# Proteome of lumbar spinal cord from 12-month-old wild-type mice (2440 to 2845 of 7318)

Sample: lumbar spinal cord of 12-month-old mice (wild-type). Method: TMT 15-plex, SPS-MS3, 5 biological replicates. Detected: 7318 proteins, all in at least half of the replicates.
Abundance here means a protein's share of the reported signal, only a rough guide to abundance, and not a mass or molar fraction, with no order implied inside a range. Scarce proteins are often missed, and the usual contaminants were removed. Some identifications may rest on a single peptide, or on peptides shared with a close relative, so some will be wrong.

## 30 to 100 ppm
- Aacs – Acetoacetyl-CoA synthetase
- Abca2 – ATP-binding cassette sub-family A member 2
- Abhd3 – Phospholipase ABHD3
- Abhd4 – (Lyso)-N-acylphosphatidylethanolamine lipase
- Abhd6 – Monoacylglycerol lipase ABHD6
- Abi2 – Abl interactor 2
- Acap2 – Arf-GAP with coiled-coil, ANK repeat and PH domain-containing protein 2
- Acox1 – Peroxisomal acyl-coenzyme A oxidase 1
- Acox3 – Peroxisomal acyl-coenzyme A oxidase 3
- Acsl1 – Long-chain-fatty-acid--CoA ligase 1
- Adissp – Adipose-secreted signaling protein
- Afdn – Afadin
- Agpat1 – 1-acyl-sn-glycerol-3-phosphate acyltransferase alpha
- Agrn – Agrin
- Aip – AH receptor-interacting protein
- Akap10 – A-kinase anchor protein 10, mitochondrial
- Aldh1b1 – Aldehyde dehydrogenase X, mitochondrial
- Ankfy1 – Rabankyrin-5
- Ankmy2 – Ankyrin repeat and MYND domain-containing protein 2
- Anp32b – Acidic leucine-rich nuclear phosphoprotein 32 family member B
- Anp32e – Acidic leucine-rich nuclear phosphoprotein 32 family member E
- Anxa11 – Annexin A11
- Ap3m2 – AP-3 complex subunit mu-2
- Ap3s1 – AP-3 complex subunit sigma-1
- Apex1 – DNA repair nuclease/redox regulator APEX1
- Api5 – Apoptosis inhibitor 5
- Aplp2 – Amyloid beta precursor like protein 2
- Apool – MICOS complex subunit Mic27
- Arfgap2 – ADP-ribosylation factor GTPase-activating protein 2
- Arhgef10 – Rho guanine nucleotide exchange factor 10
- Arhgef9 – Rho guanine nucleotide exchange factor 9
- Arl2 – ADP-ribosylation factor-like protein 2
- Arpc1b – Actin-related protein 2/3 complex subunit 1B
- As3mt – Arsenite methyltransferase
- Aspscr1 – Tether containing UBX domain for GLUT4
- Atp9a – Probable phospholipid-transporting ATPase IIA
- Atxn2 – Ataxin-2
- Babam2 – BRISC and BRCA1-A complex member 2
- Bcs1l – Mitochondrial chaperone BCS1
- Bola1 – BolA-like protein 1
- Bpnt2 – Golgi-resident adenosine 3',5'-bisphosphate 3'-phosphatase
- Bub3 – Mitotic checkpoint protein BUB3
- C2cd2l – Phospholipid transfer protein C2CD2L
- Cacna2d2 – Voltage-dependent calcium channel subunit alpha-2/delta-2
- Cacnb3 – Voltage-dependent L-type calcium channel subunit beta-3
- Cacng2 – Voltage-dependent calcium channel gamma-2 subunit
- Camk4 – Calcium/calmodulin-dependent protein kinase type IV
- Camsap3 – Calmodulin-regulated spectrin-associated protein 3
- Cbr3 – Carbonyl reductase [NADPH] 3
- Cc2d1b – Coiled-coil and C2 domain-containing protein 1B
- Ccdc25 – Coiled-coil domain-containing protein 25
- Ccdc47 – PAT complex subunit CCDC47
- Cd59a – CD59A glycoprotein
- Cdc37l1 – Hsp90 co-chaperone Cdc37-like 1
- Cdk18 – Cyclin-dependent kinase 18
- Cdr2l – Cerebellar degeneration-related protein 2-like
- Cfap418 – Cilia- and flagella-associated protein 418
- Chid1 – Chitinase domain-containing protein 1
- Chmp1b1 – Charged multivesicular body protein 1B1
- Chmp6 – Charged multivesicular body protein 6
- Clcn3 – H(+)/Cl(-) exchange transporter 3
- Cldn10 – Claudin-10
- Clip3 – CAP-Gly domain-containing linker protein 3
- Clmn – Calmin
- Clpb – Mitochondrial disaggregase
- Cluh – Clustered mitochondria protein homolog
- Coa3 – Cytochrome c oxidase assembly factor 3 homolog, mitochondrial
- Col14a1 – Collagen alpha-1(XIV) chain
- Commd2 – COMM domain-containing protein 2
- Coq7 – NADPH-dependent 3-demethoxyubiquinone 3-hydroxylase, mitochondrial
- Coro2a – Coronin-2A
- Cox7a2l – Cytochrome c oxidase subunit 7A2-like, mitochondrial
- Cpne2 – Copine-2
- Creld1 – Protein disulfide isomerase Creld1
- Crkl – Crk-like protein
- Crtac1 – Cartilage acidic protein 1
- Cryl1 – Lambda-crystallin homolog
- Csad – Cysteine sulfinic acid decarboxylase
- Csdc2 – Cold shock domain-containing protein C2
- Cspg5 – Chondroitin sulfate proteoglycan 5
- Ctsz – Cathepsin Z
- Cul4a – Cullin-4A
- Cyp51a1 – Lanosterol 14-alpha demethylase
- Daam1 – Disheveled-associated activator of morphogenesis 1
- Dazap1 – DAZ-associated protein 1
- Dcaf7 – DDB1- and CUL4-associated factor 7
- Dcun1d1 – DCN1-like protein 1
- Dcxr – L-xylulose reductase
- Ddc – Aromatic-L-amino-acid decarboxylase
- Ddx19a – ATP-dependent RNA helicase DDX19A
- Ddx46 – Probable ATP-dependent RNA helicase DDX46
- Dgke – Diacylglycerol kinase epsilon
- Dgkq – Diacylglycerol kinase theta
- Dglucy – D-glutamate cyclase, mitochondrial
- Dhrs4 – Dehydrogenase/reductase SDR family member 4
- Dhrs7b – Dehydrogenase/reductase SDR family member 7B
- Dhx15 – ATP-dependent RNA helicase DHX15
- Dlg3 – Disks large homolog 3
- Dnajb11 – DnaJ homolog subfamily B member 11
- Dnajc8 – DnaJ homolog subfamily C member 8
- Dnm2 – Dynamin-2
- Dock10 – Dedicator of cytokinesis protein 10
- Dpp10 – Inactive dipeptidyl peptidase 10
- Dpp7 – Dipeptidyl peptidase 2
- Dync2h1 – Cytoplasmic dynein 2 heavy chain 1
- Dynlt3 – Dynein light chain Tctex-type 3
- Ecsit – Evolutionarily conserved signaling intermediate in Toll pathway, mitochondrial
- Edf1 – Endothelial differentiation-related factor 1
- Edil3 – EGF-like repeat and discoidin I-like domain-containing protein 3
- Efnb3 – Ephrin-B3
- Eif3h – Eukaryotic translation initiation factor 3 subunit H
- Elavl2 – ELAV-like protein 2
- Emb – Embigin
- Emc10 – ER membrane protein complex subunit 10
- Eps15 – Epidermal growth factor receptor substrate 15
- Ero1a – ERO1-like protein alpha
- Evi2a – Protein EVI2A
- Evl – Ena/VASP-like protein
- Ewsr1 – RNA-binding protein EWS
- Exoc1 – Exocyst complex component 1
- Exoc2 – Exocyst complex component 2
- Exoc3 – Exocyst complex component 3
- Exoc7 – Exocyst complex component 7
- F13a1 – Coagulation factor XIII A chain
- Faim – Fas apoptotic inhibitory molecule 1
- Fam98b – Protein FAM98B
- Fbxl15 – F-box/LRR-repeat protein 15
- Fbxo22 – F-box only protein 22
- Fkbp1b – Peptidyl-prolyl cis-trans isomerase FKBP1B
- Flnb – Filamin-B
- Fsd1l – FSD1-like protein
- Fstl1 – Follistatin-related protein 1
- Fxr2 – RNA-binding protein FXR2
- Fyco1 – FYVE and coiled-coil domain-containing protein 1
- Gabbr2 – Gamma-aminobutyric acid type B receptor subunit 2
- Gabra3 – Gamma-aminobutyric acid receptor subunit alpha-3
- Gabrg2 – Gamma-aminobutyric acid receptor subunit gamma-2
- Gcdh – Glutaryl-CoA dehydrogenase, mitochondrial
- Gda – Guanine deaminase
- Gdpd1 – Lysophospholipase D GDPD1
- Gga1 – ADP-ribosylation factor-binding protein GGA1
- Gga3 – ADP-ribosylation factor-binding protein GGA3
- Gjb6 – Gap junction beta-6 protein
- Glipr2 – Golgi-associated plant pathogenesis-related protein 1
- Glyr1 – Cytokine-like nuclear factor N-PAC
- Gmppb – Mannose-1-phosphate guanylyltransferase catalytic subunit beta
- Gnal – Guanine nucleotide-binding protein G(olf) subunit alpha
- Gnb4 – Guanine nucleotide-binding protein subunit beta-4
- Gnpda1 – Glucosamine-6-phosphate deaminase 1
- Golga3 – Golgin subfamily A member 3
- Gpc1 – Glypican-1
- Gpcpd1 – Glycerophosphocholine phosphodiesterase GPCPD1
- Gpr158 – Metabotropic glycine receptor
- Gpr37 – Prosaposin receptor GPR37
- Gprasp2 – G-protein coupled receptor-associated sorting protein 2
- Grm3 – Metabotropic glutamate receptor 3
- Gsdme – Gasdermin-E
- H2bc21 – Histone H2B type 2-E
- Hdac2 – Histone deacetylase 2
- Hdac6 – Protein deacetylase HDAC6
- Hdhd3 – Haloacid dehalogenase-like hydrolase domain-containing protein 3
- Hdhd5 – Haloacid dehalogenase-like hydrolase domain-containing 5
- Hectd1 – E3 ubiquitin-protein ligase HECTD1
- Hip1 – Huntingtin-interacting protein 1
- Hnrnpf – Heterogeneous nuclear ribonucleoprotein F
- Hspbp1 – Hsp70-binding protein 1
- Htra2 – Serine protease HTRA2, mitochondrial
- Hycc2 – Hyccin 2
- Idi1 – Isopentenyl-diphosphate Delta-isomerase 1
- Igbp1 – Immunoglobulin-binding protein 1
- Ilvbl – 2-hydroxyacyl-CoA lyase 2
- Inpp5f – Phosphatidylinositide phosphatase SAC2
- Iqcb1 – IQ calmodulin-binding motif-containing protein 1
- Iqsec2 – IQ motif and SEC7 domain-containing protein 2
- Iqsec3 – IQ motif and SEC7 domain-containing protein 3
- Isca1 – Iron-sulfur cluster assembly 1 homolog, mitochondrial
- Itfg1 – T-cell immunomodulatory protein
- Itsn2 – Intersectin-2
- Katnal1 – Katanin p60 ATPase-containing subunit A-like 1
- Kcnab3 – Voltage-gated potassium channel subunit beta-3
- Kctd12 – BTB/POZ domain-containing protein KCTD12
- Khk – Ketohexokinase
- Kif3a – Kinesin-like protein KIF3A
- Kifbp – KIF-binding protein
- Kng1 – Kininogen-1
- Kpna4 – Importin subunit alpha-3
- Kyat1 – Kynurenine--oxoglutarate transaminase 1
- Kyat3 – Kynurenine--oxoglutarate transaminase 3
- Lactb – Serine beta-lactamase-like protein LACTB, mitochondrial
- Lgals3 – Galectin-3
- Lin7b – Protein lin-7 homolog B
- Litaf – Lipopolysaccharide-induced tumor necrosis factor-alpha factor homolog
- Lmbrd2 – G-protein coupled receptor-associated protein LMBRD2
- Lnpep – Leucyl-cystinyl aminopeptidase
- Lpcat4 – Lysophospholipid acyltransferase LPCAT4
- Lrsam1 – E3 ubiquitin-protein ligase LRSAM1
- Lsm2 – U6 snRNA-associated Sm-like protein LSm2
- Luc7l2 – Putative RNA-binding protein Luc7-like 2
- Magt1 – Dolichyl-diphosphooligosaccharide--protein glycosyltransferase subunit MAGT1
- Map9 – Microtubule-associated protein 9
- Mboat2 – Membrane-bound glycerophospholipid O-acyltransferase 2
- Megf8 – Multiple epidermal growth factor-like domains protein 8
- Mesd – LRP chaperone MESD
- Micall1 – MICAL-like protein 1
- Miga2 – Mitoguardin 2
- Mon2 – Protein MON2 homolog
- Mprip – Myosin phosphatase Rho-interacting protein
- Mrpl38 – Large ribosomal subunit protein mL38
- Mrpl4 – Large ribosomal subunit protein uL4m
- Mrpl46 – Large ribosomal subunit protein mL46
- Mrps16 – Small ribosomal subunit protein bS16m
- Mrrf – Ribosome-recycling factor, mitochondrial
- Msi2 – RNA-binding protein Musashi homolog 2
- Mtmr2 – Phosphatidylinositol-3,5-bisphosphate 3-phosphatase MTMR2
- Mtnd1 – NADH-ubiquinone oxidoreductase chain 1
- Mtres1 – Mitochondrial transcription rescue factor 1
- Myo1c – Unconventional myosin-Ic
- Naa30 – N-alpha-acetyltransferase 30
- Nat8l – N-acetylaspartate synthetase
- Ncln – BOS complex subunit NCLN
- Ndufv3 – NADH dehydrogenase [ubiquinone] flavoprotein 3, mitochondrial
- Nek9 – Serine/threonine-protein kinase Nek9
- Nfu1 – NFU1 iron-sulfur cluster scaffold homolog, mitochondrial
- Nlgn2 – Neuroligin-2
- Nln – Neurolysin, mitochondrial
- Nol3 – Nucleolar protein 3
- Npc2 – NPC intracellular cholesterol transporter 2
- Nt5c2 – Cytosolic purine 5'-nucleotidase
- Nub1 – NEDD8 ultimate buster 1
- Nudt10 – Diphosphoinositol polyphosphate phosphohydrolase 3-alpha
- Nudt15 – Nucleotide triphosphate diphosphatase NUDT15
- Nudt21 – Cleavage and polyadenylation specificity factor subunit 5
- Osbpl2 – Oxysterol-binding protein-related protein 2
- P04945 – Ig kappa chain V-VI region NQ2-6.1
- Pam – Peptidyl-glycine alpha-amidating monooxygenase
- Pank4 – 4'-phosphopantetheine phosphatase
- Parva – Alpha-parvin
- Pbp2 – Phosphatidylethanolamine-binding protein 2
- Pdpk1 – 3-phosphoinositide-dependent protein kinase 1
- Pdxdc1 – Pyridoxal-dependent decarboxylase domain-containing protein 1
- Pex14 – Peroxisomal membrane protein PEX14
- Pex3 – Peroxisomal biogenesis factor 3
- Pfdn1 – Prefoldin subunit 1
- Pgm2 – Phosphopentomutase
- Pgm5 – Phosphoglucomutase-like protein 5
- Pgs1 – CDP-diacylglycerol--glycerol-3-phosphate 3-phosphatidyltransferase, mitochondrial
- Phactr1 – Phosphatase and actin regulator 1
- Phkb – Phosphorylase b kinase regulatory subunit beta
- Phyhd1 – Phytanoyl-CoA dioxygenase domain-containing protein 1
- Pitpnc1 – Cytoplasmic phosphatidylinositol transfer protein 1
- Plaat3 – Phospholipase A and acyltransferase 3
- Plcd1 – 1-phosphatidylinositol 4,5-bisphosphate phosphodiesterase delta-1
- Plcl2 – Inactive phospholipase C-like protein 2
- Plcxd3 – PI-PLC X domain-containing protein 3
- Plxnb2 – Plexin-B2
- Pmm2 – Phosphomannomutase 2
- Pmpca – Mitochondrial-processing peptidase subunit alpha
- Pmpcb – Mitochondrial-processing peptidase subunit beta
- Pnkd – Probable thioesterase PNKD
- Pnpla8 – Calcium-independent phospholipase A2-gamma
- Pnpt1 – Polyribonucleotide nucleotidyltransferase 1, mitochondrial
- Ppip5k2 – Inositol hexakisphosphate and diphosphoinositol-pentakisphosphate kinase 2
- Ppox – Protoporphyrinogen oxidase
- Ppp1r2 – Protein phosphatase inhibitor 2
- Preb – Guanine nucleotide-exchange factor SEC12
- Prkra – Interferon-inducible double-stranded RNA-dependent protein kinase activator A
- Prodh – Proline dehydrogenase 1, mitochondrial
- Prps2 – Ribose-phosphate pyrophosphokinase 2
- Prrt3 – Proline-rich transmembrane protein 3
- Prune1 – Exopolyphosphatase PRUNE1
- Psme2 – Proteasome activator complex subunit 2
- Ptbp2 – Polypyrimidine tract-binding protein 2
- Ptpn5 – Tyrosine-protein phosphatase non-receptor type 5
- Qars1 – Glutamine--tRNA ligase
- Rab22a – Ras-related protein Rab-22A
- Rab3b – Ras-related protein Rab-3B
- Rab4a – Ras-related protein Rab-4A
- Rabep1 – Rab GTPase-binding effector protein 1
- Rabep2 – Rab GTPase-binding effector protein 2
- Rabl6 – Rab-like protein 6
- Rad23a – UV excision repair protein RAD23 homolog A
- Rapgef4 – Rap guanine nucleotide exchange factor 4
- Rb1cc1 – RB1-inducible coiled-coil protein 1
- Rbm39 – RNA-binding protein 39
- Rbmxl1 – RNA binding motif protein, X-linked-like-1
- Rdh11 – Retinol dehydrogenase 11
- Reep5 – Receptor expression-enhancing protein 5
- Rell2 – RELT-like protein 2
- Rftn2 – Raftlin-2
- Rgs10 – Regulator of G-protein signaling 10
- Ric8a – Chaperone Ric-8A
- Rmdn3 – Regulator of microtubule dynamics protein 3
- Rnf123 – E3 ubiquitin-protein ligase RNF123
- Rnf7 – RING-box protein 2
- RO60 – RNA-binding protein Ro60
- Rpl22l1 – Ribosomal protein eL22-like 1
- Rps15 – Small ribosomal subunit protein uS19
- Rras – Ras-related protein R-Ras
- Rtn4ip1 – NAD(P)H oxidoreductase RTN4IP1, mitochondrial
- Ruvbl1 – RuvB-like 1
- S1pr5 – Sphingosine 1-phosphate receptor 5
- Sae1 – SUMO-activating enzyme subunit 1
- Sap18 – Histone deacetylase complex subunit SAP18
- Sat2 – Thialysine N-epsilon-acetyltransferase
- Scai – Protein SCAI
- Scamp3 – Secretory carrier-associated membrane protein 3
- Scarb2 – Lysosome membrane protein 2
- Scg2 – Secretogranin-2
- Scn1a – Sodium channel protein type 1 subunit alpha
- Scn2b – Sodium channel regulatory subunit beta-2
- Sdcbp – Syntenin-1
- Sdsl – Serine dehydratase-like
- Sec62 – Translocation protein SEC62
- Selenof – Selenoprotein F
- Sepsecs – O-phosphoseryl-tRNA(Sec) selenium transferase
- Serpinc1 – Antithrombin-III
- Sf3a3 – Splicing factor 3A subunit 3
- Sh3gl1 – Endophilin-A2
- Shisa4 – Protein shisa-4
- Shroom2 – Protein Shroom2
- Slc14a1 – Urea transporter 1
- Slc1a4 – Neutral amino acid transporter A
- Slc20a2 – Sodium-dependent phosphate transporter 2
- Slc22a4 – Solute carrier family 22 member 4
- Slc25a23 – Mitochondrial adenyl nucleotide antiporter SLC25A23
- Slc25a51 – Mitochondrial nicotinamide adenine dinucleotide transporter SLC25A51
- Slc39a12 – Zinc transporter ZIP12
- Slc4a8 – Electroneutral sodium bicarbonate exchanger 1
- Slc6a17 – Sodium-dependent neutral amino acid transporter SLC6A17
- Slc6a7 – Sodium-dependent proline transporter
- Slc8a2 – Sodium/calcium exchanger 2
- Slc8a3 – Sodium/calcium exchanger 3
- Slc9a6 – Sodium/hydrogen exchanger 6
- Snrnp200 – U5 small nuclear ribonucleoprotein 200 kDa helicase
- Sntb2 – Beta-2-syntrophin
- Snx16 – Sorting nexin-16
- Snx30 – Sorting nexin-30
- Sort1 – Sortilin
- Spg7 – Mitochondrial inner membrane m-AAA protease component paraplegin
- Srsf10 – Serine/arginine-rich splicing factor 10
- Ssr1 – Translocon-associated protein subunit alpha
- Sst – Somatostatin
- Stard10 – START domain-containing protein 10
- Stat1 – Signal transducer and activator of transcription 1
- Stk38l – Serine/threonine-protein kinase 38-like
- Strn – Striatin
- Strn3 – Striatin-3
- Stt3a – Dolichyl-diphosphooligosaccharide--protein glycosyltransferase subunit STT3A
- Stub1 – E3 ubiquitin-protein ligase CHIP
- Stx6 – Syntaxin-6
- Sub1 – Activated RNA polymerase II transcriptional coactivator p15
- Syne1 – Nesprin-1
- Syt6 – Synaptotagmin-6
- Taco1 – Translational activator of cytochrome c oxidase 1
- Tbc1d17 – TBC1 domain family member 17
- Tbce – Tubulin-specific chaperone E
- Tcf25 – Ribosome quality control complex subunit TCF25
- Tdrkh – Tudor and KH domain-containing protein
- Timm9 – Mitochondrial import inner membrane translocase subunit Tim9
- Timp2 – Metalloproteinase inhibitor 2
- Tinagl1 – Tubulointerstitial nephritis antigen-like
- Tmem109 – Voltage-gated monoatomic cation channel TMEM109
- Tmem33 – Transmembrane protein 33
- Tmem43 – Transmembrane protein 43
- Tmlhe – Trimethyllysine dioxygenase, mitochondrial
- Tnpo3 – Transportin-3
- Tor1aip1 – Torsin-1A-interacting protein 1
- Tpm2 – Tropomyosin beta chain
- Tra2a – Transformer-2 protein homolog alpha
- Tsg101 – Tumor susceptibility gene 101 protein
- Tspyl4 – Testis-specific Y-encoded-like protein 4
- Ttc7b – Tetratricopeptide repeat protein 7B
- Ttyh2 – Protein tweety homolog 2
- Tubg1 – Tubulin gamma-1 chain
- Twf2 – Twinfilin-2
- Txndc12 – Thioredoxin domain-containing protein 12
- Txnrd2 – Thioredoxin reductase 2, mitochondrial
- Ubap2l – Ubiquitin-associated protein 2-like
- Ube2d3 – Ubiquitin-conjugating enzyme E2 D3
- Ube3c – Ubiquitin-protein ligase E3C
- Ubl4a – Ubiquitin-like protein 4A
- Ubr1 – E3 ubiquitin-protein ligase UBR1
- Uchl5 – Ubiquitin carboxyl-terminal hydrolase isozyme L5
- Ufl1 – E3 UFM1-protein ligase 1
- Uggt1 – UDP-glucose:glycoprotein glucosyltransferase 1
- Uqcc1 – Ubiquinol-cytochrome c reductase complex assembly factor 1
- Usp46 – Ubiquitin carboxyl-terminal hydrolase 46
- Usp7 – Ubiquitin carboxyl-terminal hydrolase 7
- Vipas39 – Spermatogenesis-defective protein 39 homolog
- Vps25 – Vacuolar protein-sorting-associated protein 25
- Vps33b – Vacuolar protein sorting-associated protein 33B
- Vps45 – Vacuolar protein sorting-associated protein 45
- Vps50 – Syndetin
- Vps51 – Vacuolar protein sorting-associated protein 51 homolog
- Vti1a – Vesicle transport through interaction with t-SNAREs homolog 1A
- Vwa8 – von Willebrand factor A domain-containing protein 8
- Wasf2 – Actin-binding protein WASF2
- Washc4 – WASH complex subunit 4
- Washc5 – WASH complex subunit 5
- Wasl – Actin nucleation-promoting factor WASL
- Wdfy3 – WD repeat and FYVE domain-containing protein 3
- Wdr47 – WD repeat-containing protein 47
- Wfs1 – Wolframin
- Yes1 – Tyrosine-protein kinase Yes
- Zbtb8os – Protein archease
- Zmpste24 – CAAX prenyl protease 1 homolog